# E2F6 – Transcription factor E2F6 in Homo sapiens [O75461]

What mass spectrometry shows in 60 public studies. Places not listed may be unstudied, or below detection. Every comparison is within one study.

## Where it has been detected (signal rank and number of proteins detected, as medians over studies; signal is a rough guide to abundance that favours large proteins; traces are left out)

- Mast97 cells  rank 3700 of 8700 (1 study)
- HL-60 cells  rank 3700 of 5900 (1 study)
- SK-N-BE(2) cells  rank 4500 of 7600 (1 study)
- U2OS cells  rank 4600 of 8000 (1 study)
- 2-cell embryo  rank 4200 of 6100 (1 study)
- induced pluripotent stem cells  rank 4700 of 7300 (1 study)
- Ishikawa cells  rank 4600 of 6800 (1 study)
- HEK293 cells  rank 5300 of 8800 (4 studies, 4200 to 5600)
- KBM-7 cells  rank 5000 of 7500 (1 study)
- 1321N1 cells  rank 6000 of 11000 (1 study)
- HCT116 cells  rank 5700 of 9700 (2 studies, 5300 to 6200)
- KCNR cells  rank 5600 of 8700 (1 study)
- MAST109 cells  rank 5700 of 8700 (1 study)
- HEK293T cells  rank 5900 of 9100 (2 studies, 5500 to 6300)
- Jurkat cells  rank 5800 of 8800 (2 studies, 5700 to 5900)
- LP-1 cells  rank 5700 of 8100 (1 study)
- SH-SY5Y cells  rank 5900 of 8700 (1 study)
- HEK293 Flp-In cells  rank 5900 of 8400 (1 study)
- Merkel cell carcinoma xenograft tumor (Homo sapiens with Mus musculus)  rank 7200 of 11000 (1 study)
- MDA-MB-468 cells  rank 7500 of 11000 (1 study)
- iPSC-derived cardiomyocytes  rank 7500 of 11000 (1 study)

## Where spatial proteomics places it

- nucleus, including speckles  HCC827 cells, MCF7 cells
- nucleoplasm  HEK293 cells
- nucleus  HEK293 cells

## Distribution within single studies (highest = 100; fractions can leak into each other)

- MDA-MB-468 cells 100, HCC1599 cells 74, HCC1937 cells 65, SUM185PE cells 56, down to MDA-MB-453 cells 33
- fractions of neural stem cells: nucleus 100, whole 32, cytosol 17

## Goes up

- MG132 vs DMSO in complete medium [human HEK293T cells]: 1.7x (n=4)
- MLN4924 vs DMSO in complete medium [human HEK293T cells]: 2.4x (n=4)
- elesclomol with CuCl2 vs vehicle (DMSO) [human HT-1080 fibrosarcoma cells]: 1.4x (n=3)
- day 3 of neuronal differentiation vs undifferentiated iPSCs [human KOLF2.1J iPSCs differentiated into neurons in culture]: 1.7x (n=5)
- squamous cell carcinoma vs adenocarcinoma [early-stage non-small cell lung cancer tumours]: 1.6x (n=32)
- large cell neuroendocrine carcinoma vs adenocarcinoma [early-stage non-small cell lung cancer tumours]: 2.4x (n=10)

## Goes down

- vemurafenib (24 h) vs untreated [human A375 melanoma cells]: quantified only in untreated (n=3)
- gefitinib (48 h) vs untreated, both with BCL6 siRNA [human A431 epidermoid carcinoma cells]: 1.5x (n=3)
- covalent PIN1 inhibitor CL41 vs DMSO [cultured human cells]: 1.5x (n=2)
- covalent PIN1 inhibitor CL71 vs DMSO [cultured human cells]: 1.5x (n=2)
- embryoid body differentiation vs undifferentiated stem cells [embryoid bodies differentiated from human HS980 embryonic stem cells vs human HS980 embryonic stem cells]: 1.3x (n=3)
- ATP5F1B knockout vs wild type [human HEK293 cells]: 1.5x (n=3)
- doxycycline-induced SPG7 E409Q vs uninduced (DMSO) [human HEK cells with inducible His-tagged SPG7]: 1.7x (n=5)
- acetaminophen plus interleukin-6 vs interleukin-6 alone [human HepG2 hepatoma cells]: 1.6x (n=3)
- acetaminophen vs DMSO vehicle [human HepG2 hepatoma cells]: 1.7x (n=3)
- venetoclax-azacitidine resistant subline vs parental [human HL-60 acute myeloid leukemia cells]: 1.9x (n=4)
- day 8 vs day 0 of neuronal differentiation [H9 human embryonic stem cells differentiating into induced neurons by NGN2 induction]: 1.4x (n=2)
- day 10 vs day 0 of neuronal differentiation [H9 human embryonic stem cells differentiating into induced neurons by NGN2 induction]: 1.5x (n=2)
- day 12 vs day 0 of neuronal differentiation [H9 human embryonic stem cells differentiating into induced neurons by NGN2 induction]: 1.5x (n=2)
- iPSC-derived endothelial cells (day 21) vs undifferentiated iPSCs [human iPSC-derived endothelial cells vs human induced pluripotent stem cells]: quantified only in iPSC (n=3)
- day 17 of differentiation vs day 0 [human induced pluripotent stem cells differentiated into keratinocytes in culture]: 1.8x (n=5)
- passage 0 vs day 17 of differentiation [human induced pluripotent stem cells differentiated into keratinocytes in culture]: quantified only in Day 17 (n=5)
- day 10 of neuronal differentiation vs undifferentiated iPSCs [human KOLF2.1J iPSCs differentiated into neurons in culture]: 2.1x (n=5)
- day 14 of neuronal differentiation vs undifferentiated iPSCs [human KOLF2.1J iPSCs differentiated into neurons in culture]: 7.1x (n=5)
- day 21 of neuronal differentiation vs undifferentiated iPSCs [human KOLF2.1J iPSCs differentiated into neurons in culture]: 3.9x (n=5)
- day 28 of neuronal differentiation vs undifferentiated iPSCs [human KOLF2.1J iPSCs differentiated into neurons in culture]: 120x (n=5)
- day 4 of differentiation vs day 0 iPSCs [human Ff-I01 iPSCs differentiated into hepatocyte-like cells in 2D culture]: 1.8x (n=2)
- erdafitinib-resistant vs parental [human JMSU1 bladder cancer cells]: 1.6x (n=3)
- STARD7 shRNA knockdown vs control shRNA [human MCF7 breast cancer cells]: 2x (n=3)
- long-term estrogen-deprived (LTED) cells in their own estrogen-free medium vs parental cells in normal medium [human MCF7 breast cancer cells]: quantified only in parental (n=3)
- palbociclib (7 days) vs DMSO, in serum-containing medium [human MDA-MB-231 breast cancer cells]: 1.8x (n=2)
- palbociclib (7 days) vs DMSO, serum-free medium for the last 24 h [human MDA-MB-231 breast cancer cells]: 1.3x (n=3)
- IFN-γ (48 h) vs no IFN-γ, both with PTP4A1 siRNA [human NCI-H1944 lung adenocarcinoma cells]: 1.5x (n=3)
- differentiation for 10 days vs undifferentiated, wild type [human SH-SY5Y neuroblastoma cells]: quantified only in WT undifferentiated (n=3)
- SW620 vs SW480 cells [human SW620 colorectal adenocarcinoma cells vs human SW480 colorectal adenocarcinoma cells]: 1.7x (n=3)
- 2% DMSO vs N2B27 medium without DMSO [human naive pluripotent stem cells differentiated in 2D culture toward trophectoderm]: 1.6x

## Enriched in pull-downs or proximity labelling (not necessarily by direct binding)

- RING1B pull-down vs IgG control, cycling cells [anti-RING1B pull-downs from human fibroblasts vs anti-IgG pull-downs from human fibroblasts]: quantified only in Cycling RING1B (n=3)
- RING1B pull-down vs IgG control, quiescent cells [anti-RING1B pull-downs from human fibroblasts vs anti-IgG pull-downs from human fibroblasts]: quantified only in Quiescent RING1B (n=3)
- BirA*-ARGLU1 pull-down vs BirA* alone, both vehicle-treated [BioID streptavidin pull-downs of BirA*-ARGLU1 from human Flp-In T-REx 293 cells vs streptavidin pull-downs of BirA* control from human Flp-In T-REx 293 cells]: 100x (n=2)
- BirA*-GR pull-down vs BirA* alone, both with dexamethasone [BioID streptavidin pull-downs of BirA*-GR from human Flp-In T-REx 293 cells vs streptavidin pull-downs of BirA* control from human Flp-In T-REx 293 cells]: 23x (n=2)
- PIH1D1 BioID vs EGFP BioID, starvation [streptavidin pull-downs of BioID-labelled proteins from human Flp-In T-REx 293 cells]: quantified only in PIH1D1 starved (n=3)
- METTL3-BirA* (C-terminal) pull-down vs BirA* alone [streptavidin BioID pull-downs from human HEK293 T-REx Flp-In cells]: 4.2x (n=4)
- METTL3-BirA* (C-terminal) pull-down vs NLS-BirA* [streptavidin BioID pull-downs from human HEK293 T-REx Flp-In cells]: 2.3x (n=4)
- tLT330-BirA*Flag pull-down vs BirA*Flag alone [streptavidin pull-downs from human HEK293 cells]: 5.9x (n=3)
- BirA-RAD18 vs BirA control, both UV-exposed with biotin [streptavidin pull-downs from human HEK-293 cells expressing AP-ubiquitin and BirA constructs]: 2.2x (n=3)
- BirA*-LSD1 pull-down vs BirA*-NLS [streptavidin pull-downs from human HEK293T cells transiently expressing BirA* fusion proteins]: 3x (n=3)
- HDAC1-BirA* pull-down vs BirA*-NLS [streptavidin pull-downs from human HEK293T cells transiently expressing BirA* fusion proteins]: 8.5x (n=3)
- BirA*-CoREST1 pull-down vs BirA*-NLS [streptavidin pull-downs from human HEK293T cells transiently expressing BirA* fusion proteins]: 2.9x (n=3)
- BirA*-PHF21A pull-down vs BirA*-NLS [streptavidin pull-downs from human HEK293T cells transiently expressing BirA* fusion proteins]: 3.7x (n=3)
- MAFG miniTurbo pull-down (DMSO) vs NLS-miniTurbo control [streptavidin pull-downs of biotinylated proteins from human HEK293T cells expressing miniTurbo fusions]: quantified only in MAFG DMSO (n=2)
- ZNF746 miniTurbo pull-down (DMSO) vs NLS-miniTurbo control [streptavidin pull-downs of biotinylated proteins from human HEK293T cells expressing miniTurbo fusions]: quantified only in ZNF746 DMSO (n=3)
- MBD3-3xFLAG pull-down vs untagged control pull-down [anti-FLAG pull-downs from nuclear extract of human induced pluripotent stem cells]: quantified only in MBD3-FLAG (n=3)
- wild-type consensus motif bait vs mutated consensus motif bait [DNA-bait pull-downs from extracts of human acute leukemia cells]: quantified only in consensus wild-type (n=4)
- EZH2 ProtA-TurboID vs IgG control, after DMSO [human NCI-H69 small cell lung cancer cells]: 3x (n=3)
- anti-PCGF6 pull-down vs rabbit IgG, DMSO-treated cells [RIME pull-downs from human OCI-Ly7 lymphoma cells]: quantified only in PCGF6 DMSO (n=4)
- TurboID-TRIM52 pull-down vs TurboID-EGFP pull-down, both untreated [streptavidin pull-downs of biotinylated proteins from human RKO cells expressing TurboID-TRIM52 vs streptavidin pull-downs of biotinylated proteins from human RKO cells expressing TurboID-EGFP]: 8.8x (n=3)
- TurboID-TRIM52 pull-down vs TurboID-EGFP pull-down, both with epoxomicin [streptavidin pull-downs of biotinylated proteins from human RKO cells expressing TurboID-TRIM52 vs streptavidin pull-downs of biotinylated proteins from human RKO cells expressing TurboID-EGFP]: 3.8x (n=3)

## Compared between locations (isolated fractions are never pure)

- nucleus vs whole cell input [human neural stem cells]: 3x higher (n=4)
- nucleus vs cytosol [human neural stem cells]: 5.4x higher (n=4)